med14 (Mediator of RNA polymerase II transcription subunit 14), Danio rerio [A0A8M1PFL7]

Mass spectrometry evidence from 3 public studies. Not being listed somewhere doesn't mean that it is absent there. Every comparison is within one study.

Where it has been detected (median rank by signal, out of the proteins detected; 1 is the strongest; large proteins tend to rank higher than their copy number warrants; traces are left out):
larval trunk; no. 1000 of 5700 (1 study)
embryo; no. 3600 of 7700 (1 study)
PAC2 cells; no. 3500 of 6400 (1 study)